Title: Saccharomyces cerevisiae ups1Δ versus wild type: whole-cell proteome on glucose [1-259 of 518]

Ups1 forms a complex with Mdm35 in the mitochondrial intermembrane space and carries phosphatidic acid from the outer to the inner membrane, where it is converted to cardiolipin. Cells lacking Ups1 have little cardiolipin, and unlike cardiolipin synthase mutants they also grow poorly on glucose. Whole-cell proteomes of ups1Δ and wild-type haploid yeast grown to log phase in synthetic complete glucose medium were compared by label-free data-independent acquisition.

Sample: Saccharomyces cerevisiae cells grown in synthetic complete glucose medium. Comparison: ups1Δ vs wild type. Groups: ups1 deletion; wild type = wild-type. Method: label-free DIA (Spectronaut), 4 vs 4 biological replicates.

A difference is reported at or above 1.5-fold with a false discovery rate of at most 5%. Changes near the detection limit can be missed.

Of 4031 proteins tested, 238 were higher and 280 lower in “ups1 deletion” than in “wild type”.

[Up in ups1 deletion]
HSP26 (Heat shock protein 26): 15-fold, 4/4 agree, q=3e-05; YOR022C (Probable phospholipase YOR022C, mitochondrial): 12-fold, 3/3 agree, q=0.02; ARN1 (Siderophore iron transporter ARN1): 10-fold, 4/4 agree, q=0.007; RTS3 (Protein phosphatase type 2A regulatory subunit RTS3): 7.7-fold, 4/4 agree, q=0.0002; CCH1 (Calcium-channel protein CCH1): 6.9-fold, 4/4 agree, q=0.03; OPI10 (Protein OPI10): 5.5-fold, 4/4 agree, q=0.03; PAI3 (Protease A inhibitor 3): 5-fold, 4/4 agree, q=0.0004; RFM1 (Repression factor of MSEs protein 1): 4.6-fold, 2/2 agree, q=0.01; YGR201C (Putative elongation factor 1 gamma homolog): 4.4-fold, 4/4 agree, q=0.0002; YOR289W (Uncharacterized protein YOR289W): 4.1-fold, 4/4 agree, q=5e-05; HBT1 (Protein HBT1): 3.9-fold, 4/4 agree, q=3e-05; HBN1 (Putative nitroreductase HBN1): 3.7-fold, 4/4 agree, q=0.0002; PRB1 (Cerevisin): 3.7-fold, 4/4 agree, q=9e-05; AMS1 (Alpha-mannosidase): 3.7-fold, 4/4 agree, q=0.0001; UGO1 (Mitochondrial fusion and transport protein UGO1): 3.6-fold, 3/3 agree, q=0.02; ALD3 (Aldehyde dehydrogenase [NAD(P)+] 2): 3.6-fold, 4/4 agree, q=0.0003; FMP32 (Protein FMP32, mitochondrial): 3.6-fold, 4/4 agree, q=0.006; RTN2 (Reticulon-like protein 2): 3.5-fold, 4/4 agree, q=6e-05; HSP42 (Heat shock protein 42): 3.3-fold, 4/4 agree, q=0.0008; ASI1 (ERAD-associated E3 ubiquitin-protein ligase ASI1): 3.3-fold, 4/4 agree, q=0.01; TKL2 (Transketolase 2): 3.2-fold, 4/4 agree, q=0.0006.
DCS2 (Inactive diphosphatase DCS2): 3.2-fold, 4/4 agree, q=0.0001; CHS2 (Chitin synthase 2): 3.1-fold, 4/4 agree, q=0.01; YML131W (Uncharacterized membrane protein YML131W): 3.1-fold, 4/4 agree, q=0.0002; TMT1 (Trans-aconitate 3-methyltransferase): 3.1-fold, 4/4 agree, q=0.002; BAT2 (Branched-chain-amino-acid aminotransferase, cytosolic): 3.1-fold, 4/4 agree, q=3e-05; PDR5 (Pleiotropic ABC efflux transporter of multiple drugs): 3-fold, 4/4 agree, q=3e-05; YMR090W (UPF0659 protein YMR090W): 3-fold, 4/4 agree, q=0.003; GRE2 (NADPH-dependent methylglyoxal reductase GRE2): 3-fold, 4/4 agree, q=3e-05; PDR15 (ATP-dependent permease PDR15): 3-fold, 4/4 agree, q=0.0002; CSS1/HPF1 (Secreted protein CSS1): 2.9-fold, 4/4 agree, q=0.0001; YHR138C (Uncharacterized protein YHR138C): 2.9-fold, 4/4 agree, q=5e-05; COT1 (Vacuolar zinc transporter COT1): 2.9-fold, 4/4 agree, q=0.0002; ECM4 (Glutathione S-transferase omega-like 2): 2.9-fold, 4/4 agree, q=0.0005; GDH2 (NAD-specific glutamate dehydrogenase): 2.8-fold, 4/4 agree, q=5e-05; DBP1 (ATP-dependent RNA helicase DBP1): 2.8-fold, 4/4 agree, q=0.0007; YNR034W-A (Uncharacterized protein YNR034W-A): 2.8-fold, 4/4 agree, q=0.002; PBI2 (Protease B inhibitor 2): 2.8-fold, 4/4 agree, q=0.0002; SKP2 (F-box protein SKP2): 2.8-fold, 3/3 agree, q=0.02; GLC3 (1,4-alpha-glucan-branching enzyme): 2.7-fold, 4/4 agree, q=0.0002; NPC2 (Phosphatidylglycerol/phosphatidylinositol transfer protein): 2.7-fold, 4/4 agree, q=0.002; AFT1 (Iron-regulated transcriptional activator AFT1): 2.7-fold, 4/4 agree, q=0.02.
FTR1 (Plasma membrane iron permease): 2.7-fold, 4/4 agree, q=0.0001; YLR126C (Putative glutamine amidotransferase YLR126C): 2.7-fold, 4/4 agree, q=0.0001; SNZ3/SNZ2 (Probable pyridoxal 5'-phosphate synthase subunit SNZ3): 2.7-fold, 4/4 agree, q=0.04; UGA2 (Succinate-semialdehyde dehydrogenase [NADP(+)]): 2.6-fold, 4/4 agree, q=0.0003; NCE102 (Non-classical export protein 2): 2.6-fold, 4/4 agree, q=0.01; ENO1 (Enolase 1): 2.6-fold, 4/4 agree, q=3e-05; MSC1 (Meiotic sister chromatid recombination protein 1): 2.5-fold, 4/4 agree, q=0.0005; GSP2 (GTP-binding nuclear protein GSP2/CNR2): 2.5-fold, 4/4 agree, q=0.0002; FMP46 (Putative redox protein FMP46, mitochondrial): 2.5-fold, 4/4 agree, q=0.0002; YGP1 (Protein YGP1): 2.5-fold, 4/4 agree, q=0.002; ATG31 (Autophagy-related protein 31): 2.5-fold, 4/4 agree, q=0.001; PET10 (Protein PET10): 2.5-fold, 4/4 agree, q=9e-05; NNR2 (ATP-dependent (S)-NAD(P)H-hydrate dehydratase): 2.4-fold, 4/4 agree, q=0.001; GTT1 (Glutathione S-transferase 1): 2.4-fold, 4/4 agree, q=6e-05; ADH5 (Alcohol dehydrogenase 5): 2.4-fold, 4/4 agree, q=0.01; RMD5 (E3 ubiquitin-protein ligase RMD5): 2.4-fold, 4/4 agree, q=0.02; BET4 (Geranylgeranyl transferase type-2 subunit alpha): 2.4-fold, 4/4 agree, q=0.03; PEP4 (Saccharopepsin): 2.3-fold, 4/4 agree, q=0.0004; PPZ2 (Serine/threonine-protein phosphatase PP-Z2): 2.3-fold, 4/4 agree, q=0.003; PGM2 (Phosphoglucomutase 2): 2.3-fold, 4/4 agree, q=0.0001; PRM4 (Pheromone-regulated membrane protein 4): 2.3-fold, 4/4 agree, q=0.03.
APE1 (Vacuolar aminopeptidase 1): 2.3-fold, 4/4 agree, q=0.0002; YBR053C (Uncharacterized protein YBR053C): 2.3-fold, 4/4 agree, q=0.003; HSP12 (12 kDa heat shock protein): 2.3-fold, 4/4 agree, q=0.0006; RUB1 (NEDD8-like protein RUB1): 2.3-fold, 4/4 agree, q=0.001; THI6 (Thiamine biosynthetic bifunctional enzyme): 2.3-fold, 4/4 agree, q=0.0003; PFK26 (6-phosphofructo-2-kinase 1): 2.3-fold, 4/4 agree, q=0.002; FET5 (Iron transport multicopper oxidase FET5): 2.3-fold, 4/4 agree, q=0.0005; ISU1 (Iron sulfur cluster assembly protein 1, mitochondrial): 2.3-fold, 4/4 agree, q=0.0005; ATX2 (Metal homeostasis factor ATX2): 2.3-fold, 4/4 agree, q=0.05; HSP104 (Heat shock protein 104): 2.2-fold, 4/4 agree, q=0.0001; DUR1,2 (Urea amidolyase): 2.2-fold, 4/4 agree, q=0.0004; ARN2 (Siderophore iron transporter ARN2): 2.2-fold, 4/4 agree, q=0.04; FMP45 (SUR7 family protein FMP45): 2.2-fold, 4/4 agree, q=0.02; YDR476C (Uncharacterized protein YDR476C): 2.2-fold, 4/4 agree, q=0.0002; ARA2 (D-arabinose 1-dehydrogenase): 2.2-fold, 4/4 agree, q=0.0007; YPL229W (Uncharacterized protein YPL229W): 2.2-fold, 3/3 agree, q=0.02; POM33 (Pore membrane protein of 33 kDa): 2.2-fold, 4/4 agree, q=0.0002; UIP4 (ULP1-interacting protein 4): 2.2-fold, 4/4 agree, q=0.05; PDR16 (Phosphatidylinositol transfer protein PDR16): 2.2-fold, 4/4 agree, q=0.0003; ABZ1 (Aminodeoxychorismate synthase): 2.2-fold, 4/4 agree, q=0.01; SOL4 (6-phosphogluconolactonase 4): 2.2-fold, 4/4 agree, q=0.0007.
RNR3 (Ribonucleoside-diphosphate reductase large chain 2): 2.2-fold, 4/4 agree, q=0.05; TFS1 (Carboxypeptidase Y inhibitor): 2.1-fold, 4/4 agree, q=0.0001; EPS1 (ER-retained PMA1-suppressing protein 1): 2.1-fold, 4/4 agree, q=0.0008; TMA17 (Translation machinery-associated protein 17): 2.1-fold, 4/4 agree, q=0.0001; FMP52 (Protein FMP52, mitochondrial): 2.1-fold, 4/4 agree, q=0.0004; AKR1 (Palmitoyltransferase AKR1): 2.1-fold, 4/4 agree, q=0.0003; NNR1 (NAD(P)H-hydrate epimerase): 2.1-fold, 4/4 agree, q=0.0001; YHI9 (Uncharacterized isomerase YHI9): 2.1-fold, 4/4 agree, q=0.0008; IML2 (Inclusion body clearance protein IML2): 2.1-fold, 4/4 agree, q=0.0008; HSP31 (Glutathione-independent glyoxalase HSP31): 2.1-fold, 4/4 agree, q=7e-05; ATG3 (Autophagy-related protein 3): 2.1-fold, 4/4 agree, q=0.003; ATG8 (Autophagy-related protein 8): 2-fold, 4/4 agree, q=0.003; ATG36 (Autophagy-related protein 36): 2-fold, 4/4 agree, q=0.04; PIB1 (E3 ubiquitin-protein ligase PIB1): 2-fold, 4/4 agree, q=0.01; GPM2 (Phosphoglycerate mutase 2): 2-fold, 4/4 agree, q=0.001; RDL1 (Thiosulfate:glutathione sulfurtransferase): 2-fold, 4/4 agree, q=0.0002; GLK1 (Glucokinase-1): 2-fold, 4/4 agree, q=0.0006; GEM1 (Mitochondrial Rho GTPase 1): 2-fold, 3/3 agree, q=0.02; YJR096W (Uncharacterized oxidoreductase YJR096W): 2-fold, 4/4 agree, q=0.0004; YNL115C (Uncharacterized vacuolar membrane protein YNL115C): 2-fold, 4/4 agree, q=0.001; GOR1 (Glyoxylate reductase 1): 2-fold, 4/4 agree, q=0.0001.
LYS14 (Lysine biosynthesis regulatory protein LYS14): 2-fold, 4/4 agree, q=0.03; ARG1 (Argininosuccinate synthase): 2-fold, 4/4 agree, q=0.0004; UGA1 (4-aminobutyrate aminotransferase): 2-fold, 4/4 agree, q=0.0004; IAH1 (Isoamyl acetate-hydrolyzing esterase): 2-fold, 4/4 agree, q=0.001; PRM8 (Pheromone-regulated membrane protein 8): 1.9-fold, 4/4 agree, q=0.01; CSE2 (Mediator of RNA polymerase II transcription subunit 9): 1.9-fold, 4/4 agree, q=0.03; NCE103 (Carbonic anhydrase): 1.9-fold, 4/4 agree, q=0.01; RRT8 (Outer spore wall protein RRT8): 1.9-fold, 4/4 agree, q=0.01; ARI1 (NADPH-dependent aldehyde reductase ARI1): 1.9-fold, 4/4 agree, q=0.0002; YMR102C (WD repeat-containing protein YMR102C): 1.9-fold, 4/4 agree, q=0.002; BDH2 (Probable diacetyl reductase [(R)-acetoin forming] 2): 1.9-fold, 4/4 agree, q=0.003; FET3 (Iron transport multicopper oxidase FET3): 1.9-fold, 4/4 agree, q=0.0001; PST2 (Protoplast secreted protein 2): 1.9-fold, 4/4 agree, q=0.0002; XKS1 (Xylulose kinase): 1.9-fold, 4/4 agree, q=0.002; GOT1 (Protein transport protein GOT1): 1.9-fold, 4/4 agree, q=0.02; PXP1 (2-hydroxyacyl-CoA lyase): 1.9-fold, 4/4 agree, q=0.01; DCS1 (m7GpppX diphosphatase): 1.9-fold, 4/4 agree, q=0.0002; PEX6 (Peroxisomal ATPase PEX6): 1.8-fold, 4/4 agree, q=0.02; REB1 (DNA-binding protein REB1): 1.8-fold, 4/4 agree, q=0.02; RNY1 (Ribonuclease T2-like): 1.8-fold, 4/4 agree, q=0.01; STF1 (F(1)-ATPase inhibitor STF1, mitochondrial): 1.8-fold, 4/4 agree, q=0.009.
NHP6B (Non-histone chromosomal protein 6B): 1.8-fold, 4/4 agree, q=0.001; TDA11 (Topoisomerase I damage affected protein 11): 1.8-fold, 4/4 agree, q=0.007.

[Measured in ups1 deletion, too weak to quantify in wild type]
GRE1 (Protein GRE1): 4/4 replicates; YMR181C (Uncharacterized protein YMR181C): 4/4 replicates.

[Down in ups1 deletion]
MMR1 (Mitochondrial MYO2 receptor-related protein 1): 15-fold, 4/4 agree, q=0.02; ULS1 (ATP-dependent helicase ULS1): 8.8-fold, 4/4 agree, q=0.0003; YLR177W (Uncharacterized protein YLR177W): 7.1-fold, 4/4 agree, q=0.03; COX6 (Cytochrome c oxidase subunit 6, mitochondrial): 7.1-fold, 4/4 agree, q=0.008; RRM3 (ATP-dependent DNA helicase RRM3): 6.9-fold, 2/2 agree, q=0.002; ATP25 (ATPase synthesis protein 25, mitochondrial): 5-fold, 4/4 agree, q=0.001; MSS51 (Protein MSS51, mitochondrial): 4.8-fold, 4/4 agree, q=0.0001; SPO12 (Sporulation-specific protein 12): 4.8-fold, 2/2 agree, q=0.03; RIM2 (Mitochondrial pyrimidine nucleotide transporter RIM2): 4.2-fold, 3/3 agree, q=0.006; MSB2 (Signaling mucin MSB2): 4-fold, 2/2 agree, q=0.02; CCP1 (Cytochrome c peroxidase, mitochondrial): 3.9-fold, 4/4 agree, q=7e-05; COX4 (Cytochrome c oxidase subunit 4, mitochondrial): 3.8-fold, 4/4 agree, q=0.003; COX12 (Cytochrome c oxidase subunit 12, mitochondrial): 3.8-fold, 4/4 agree, q=0.0007; SML1 (Ribonucleotide reductase inhibitor protein SML1): 3.7-fold, 4/4 agree, q=0.0003; COX15 (Heme A synthase COX15): 3.7-fold, 4/4 agree, q=0.0003; MDL2 (ATP-dependent permease MDL2, mitochondrial): 3.6-fold, 4/4 agree, q=0.002; COX13 (Cytochrome c oxidase subunit 13, mitochondrial): 3.2-fold, 4/4 agree, q=0.002.
GLG1 (Glycogenin-1): 3.2-fold, 4/4 agree, q=0.02; THI7/NRT1/THI72 (Thiamine transporter): 3.2-fold, 4/4 agree, q=0.02; COQ5 (2-methoxy-6-polyprenyl-1,4-benzoquinol methylase, mitochondrial): 3.1-fold, 4/4 agree, q=0.008; MSW1 (Tryptophan--tRNA ligase, mitochondrial): 3.1-fold, 4/4 agree, q=0.001; CYT1 (Cytochrome c1, heme protein, mitochondrial): 3-fold, 4/4 agree, q=0.0003; SDH6 (Succinate dehydrogenase assembly factor 1, mitochondrial): 3-fold, 4/4 agree, q=0.002; ARG5,6 (Protein ARG5,6, mitochondrial): 3-fold, 4/4 agree, q=3e-05; RCF2 (Respiratory supercomplex factor 2, mitochondrial): 2.9-fold, 4/4 agree, q=0.004; ZRT2 (Zinc-regulated transporter 2): 2.9-fold, 4/4 agree, q=0.001; HEM15 (Ferrochelatase, mitochondrial): 2.8-fold, 4/4 agree, q=0.001; CCW12 (Covalently-linked cell wall protein 12): 2.8-fold, 4/4 agree, q=0.03; MRPL36 (Large ribosomal subunit protein bL31m): 2.8-fold, 3/3 agree, q=0.001; SDH2 (Succinate dehydrogenase [ubiquinone] iron-sulfur subunit, mitochondrial): 2.8-fold, 4/4 agree, q=0.0002; NAM9 (Small ribosomal subunit protein uS4m): 2.8-fold, 4/4 agree, q=0.001; AIM9 (Altered inheritance of mitochondria protein 9, mitochondrial): 2.7-fold, 4/4 agree, q=0.004; YDR286C (Glutaredoxin-like protein YDR286C): 2.7-fold, 4/4 agree, q=0.05; FUN14 (Protein FUN14): 2.6-fold, 4/4 agree, q=0.0001.
KNS1 (Dual specificity protein kinase KNS1): 2.6-fold, 4/4 agree, q=0.009; CIT1 (Citrate synthase, mitochondrial): 2.6-fold, 4/4 agree, q=4e-05; ILV3 (Dihydroxy-acid dehydratase, mitochondrial): 2.6-fold, 4/4 agree, q=0.0002; COQ2 (4-hydroxybenzoate polyprenyltransferase, mitochondrial): 2.6-fold, 3/3 agree, q=0.02; RIP1 (Cytochrome b-c1 complex subunit Rieske, mitochondrial): 2.6-fold, 4/4 agree, q=0.001; MRX9 (MIOREX complex component 9): 2.5-fold, 2/2 agree, q=0.02; LAT1 (Dihydrolipoyllysine-residue acetyltransferase component of pyruvate dehydrogenase complex, mitochondrial): 2.5-fold, 4/4 agree, q=3e-05; LSC1 (Succinate--CoA ligase [ADP-forming] subunit alpha, mitochondrial): 2.5-fold, 4/4 agree, q=8e-05; DLD2 (D-2-hydroxyglutarate--pyruvate transhydrogenase DLD2): 2.5-fold, 4/4 agree, q=3e-05; AAT1 (Aspartate aminotransferase, mitochondrial): 2.5-fold, 4/4 agree, q=0.05; CCC2 (Copper-transporting ATPase): 2.4-fold, 4/4 agree, q=0.04; MIS1 (C-1-tetrahydrofolate synthase, mitochondrial): 2.4-fold, 4/4 agree, q=0.0002; TY2B-C (Transposon Ty2-C Gag-Pol polyprotein): 2.4-fold, 4/4 agree, q=0.03; SCO2 (Protein SCO2, mitochondrial): 2.4-fold, 4/4 agree, q=0.01; MRPL27 (Large ribosomal subunit protein mL41): 2.4-fold, 3/3 agree, q=0.01; SST2 (Protein SST2): 2.3-fold, 4/4 agree, q=0.0005; UFO1 (Ubiquitin ligase complex F-box protein UFO1): 2.3-fold, 4/4 agree, q=0.04.
BIO2 (Biotin synthase, mitochondrial): 2.3-fold, 4/4 agree, q=0.03; YPL245W (Uncharacterized protein YPL245W): 2.3-fold, 4/4 agree, q=0.006; PSD1 (Phosphatidylserine decarboxylase proenzyme 1, mitochondrial): 2.3-fold, 4/4 agree, q=0.0004; ATP4 (ATP synthase subunit 4, mitochondrial): 2.3-fold, 4/4 agree, q=7e-05; TOM40 (Mitochondrial import receptor subunit TOM40): 2.3-fold, 4/4 agree, q=3e-05; FMP25 (Protein FMP25, mitochondrial): 2.3-fold, 4/4 agree, q=0.009; MRPL24 (Large ribosomal subunit protein bL28m): 2.3-fold, 2/2 agree, q=0.02; MNN1 (Alpha-1,3-mannosyltransferase MNN1): 2.3-fold, 4/4 agree, q=0.0006; HXT7 (High-affinity hexose transporter HXT7): 2.3-fold, 4/4 agree, q=0.001; HNM1 (Choline transporter): 2.2-fold, 4/4 agree, q=7e-05; QCR7 (Cytochrome b-c1 complex subunit 7, mitochondrial): 2.2-fold, 4/4 agree, q=0.002; DOT6 (Transcriptional regulatory protein DOT6): 2.2-fold, 4/4 agree, q=0.0002; MRPS5 (Small ribosomal subunit protein uS5m): 2.2-fold, 4/4 agree, q=0.006; MRPL19 (Large ribosomal subunit protein uL11m): 2.2-fold, 3/3 agree, q=0.007; RML2 (Large ribosomal subunit protein uL2m): 2.2-fold, 3/3 agree, q=0.02; SAM3 (S-adenosylmethionine permease SAM3): 2.2-fold, 4/4 agree, q=0.0008; DRE2 (Fe-S cluster assembly protein DRE2): 2.2-fold, 4/4 agree, q=0.0006.
TOM22 (Mitochondrial import receptor subunit TOM22): 2.2-fold, 4/4 agree, q=0.001; QCR10 (Cytochrome b-c1 complex subunit 10, mitochondrial): 2.2-fold, 4/4 agree, q=0.001; QCR6 (Cytochrome b-c1 complex subunit 6, mitochondrial): 2.1-fold, 4/4 agree, q=0.001; ORT1 (Mitochondrial ornithine transporter 1): 2.1-fold, 3/3 agree, q=0.008; MRPS35 (Small ribosomal subunit protein mS45): 2.1-fold, 4/4 agree, q=0.03; MRPL1 (Large ribosomal subunit protein uL1m): 2.1-fold, 4/4 agree, q=0.01; ILV2 (Acetolactate synthase catalytic subunit, mitochondrial): 2.1-fold, 4/4 agree, q=0.0001; CMC1 (COX assembly mitochondrial protein): 2.1-fold, 4/4 agree, q=0.005; GRX5 (Monothiol glutaredoxin-5, mitochondrial): 2.1-fold, 4/4 agree, q=0.002; YMC1 (Mitochondrial glycine transporter YMC1): 2.1-fold, 4/4 agree, q=0.007; ATF1 (Alcohol O-acetyltransferase 1): 2.1-fold, 4/4 agree, q=0.01; MRP4 (Small ribosomal subunit protein uS2m): 2-fold, 4/4 agree, q=0.02; PHO91 (Low-affinity phosphate transporter PHO91): 2-fold, 4/4 agree, q=0.01; NFS1 (Cysteine desulfurase, mitochondrial): 2-fold, 4/4 agree, q=0.0008; COX5B (Cytochrome c oxidase subunit 5B, mitochondrial): 2-fold, 3/3 agree, q=0.05; KTR6 (Mannosyltransferase KTR6): 2-fold, 4/4 agree, q=0.008; HEM1 (5-aminolevulinate synthase, mitochondrial): 2-fold, 4/4 agree, q=0.0009.
MCT1 (Malonyl CoA-acyl carrier protein transacylase, mitochondrial): 2-fold, 4/4 agree, q=0.03; PHO3 (Constitutive acid phosphatase): 2-fold, 4/4 agree, q=0.0002; YME1 (Mitochondrial inner membrane i-AAA protease supercomplex subunit YME1): 2-fold, 4/4 agree, q=0.0005; BUD20 (Bud site selection protein 20): 2-fold, 4/4 agree, q=0.0004; MIC60 (MICOS complex subunit MIC60): 2-fold, 4/4 agree, q=0.002; COX5A (Cytochrome c oxidase subunit 5A, mitochondrial): 2-fold, 3/3 agree, q=0.02; ALB1 (Ribosome biogenesis protein ALB1): 2-fold, 4/4 agree, q=0.002; YBR242W (5'-deoxynucleotidase YBR242W): 2-fold, 4/4 agree, q=0.001; FCY2 (Purine-cytosine permease FCY2): 2-fold, 3/3 agree, q=0.004; NOP12 (Nucleolar protein 12): 2-fold, 4/4 agree, q=0.003; LEU9 (2-isopropylmalate synthase 2, mitochondrial): 2-fold, 4/4 agree, q=0.0002; MIC26 (MICOS subunit MIC26): 2-fold, 4/4 agree, q=0.0005; NDE1 (External NADH-ubiquinone oxidoreductase 1, mitochondrial): 2-fold, 4/4 agree, q=0.0001; PHB1 (Prohibitin-1): 2-fold, 4/4 agree, q=0.006; OAC1 (Mitochondrial oxaloacetate transport protein): 2-fold, 4/4 agree, q=0.0003; YKR070W (Mitochondrial hydrolase YKR070W): 2-fold, 4/4 agree, q=0.002; LPD1 (Dihydrolipoyl dehydrogenase, mitochondrial): 2-fold, 4/4 agree, q=0.0006.
COQ1 (Hexaprenyl pyrophosphate synthase, mitochondrial): 2-fold, 4/4 agree, q=0.0002; SBE22 (Protein SBE22): 1.9-fold, 4/4 agree, q=0.01; PDX1 (Pyruvate dehydrogenase complex protein X component, mitochondrial): 1.9-fold, 4/4 agree, q=0.0002; COX1 (Cytochrome c oxidase subunit 1): 1.9-fold, 3/3 agree, q=0.01; SDA1 (Protein SDA1): 1.9-fold, 4/4 agree, q=0.002; PHO90 (Low-affinity phosphate transporter PHO90): 1.9-fold, 4/4 agree, q=0.03; DBP2 (ATP-dependent RNA helicase DBP2): 1.9-fold, 4/4 agree, q=0.0004; YBR126W-A (Uncharacterized protein YBR126W-A): 1.9-fold, 4/4 agree, q=0.004; AAH1 (Adenine deaminase): 1.9-fold, 4/4 agree, q=0.0001; APL5 (AP-3 complex subunit delta): 1.9-fold, 4/4 agree, q=0.01; YEF3 (Elongation factor 3A): 1.9-fold, 4/4 agree, q=0.001; RSM10 (Small ribosomal subunit protein uS10m): 1.9-fold, 4/4 agree, q=0.03; NUC1 (Mitochondrial nuclease): 1.9-fold, 4/4 agree, q=0.0002; ASC1 (Small ribosomal subunit protein RACK1): 1.9-fold, 4/4 agree, q=0.0004; POS5 (NADH kinase POS5, mitochondrial): 1.9-fold, 4/4 agree, q=0.009; MRP20 (Large ribosomal subunit protein uL23m): 1.9-fold, 4/4 agree, q=0.04; LIP5 (Lipoyl synthase, mitochondrial): 1.9-fold, 4/4 agree, q=0.002.
MRPL38 (Large ribosomal subunit protein uL14m): 1.9-fold, 4/4 agree, q=0.01; ALK1 (Serine/threonine-protein kinase Haspin homolog ALK1): 1.9-fold, 4/4 agree, q=0.002; MIR1 (Mitochondrial phosphate carrier protein): 1.9-fold, 4/4 agree, q=0.0002; DLD1 (D-lactate dehydrogenase [cytochrome] 1, mitochondrial): 1.9-fold, 4/4 agree, q=0.0002; RPL4A (Large ribosomal subunit protein uL4A): 1.9-fold, 4/4 agree, q=0.03; PXR1 (Protein PXR1): 1.9-fold, 4/4 agree, q=0.002; ATP7 (ATP synthase subunit d, mitochondrial): 1.9-fold, 4/4 agree, q=0.01; TIM9 (Mitochondrial import inner membrane translocase subunit TIM9): 1.8-fold, 4/4 agree, q=0.0003; IMD3 (Inosine-5'-monophosphate dehydrogenase 3): 1.8-fold, 4/4 agree, q=0.0001.

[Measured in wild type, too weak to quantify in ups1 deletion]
MRM1 (rRNA methyltransferase 1, mitochondrial): 4/4 replicates.

Several cytochrome c oxidase subunits (COX4, COX6, COX12, COX13), the heme A synthase COX15, cytochrome c1 and assembly factors such as MSS51 and ATP25 are lower in the deletion, consistent with the respiratory chain's dependence on cardiolipin. Stress-induced small heat shock proteins HSP26 and HSP42 and DDR48 rise, while ribosome biogenesis factors such as LSG1 and BUD20 fall modestly, in line with reduced protein synthesis. The two strains may differ slightly in genetic background beyond UPS1, so isolated changes outside these themes should be read with caution.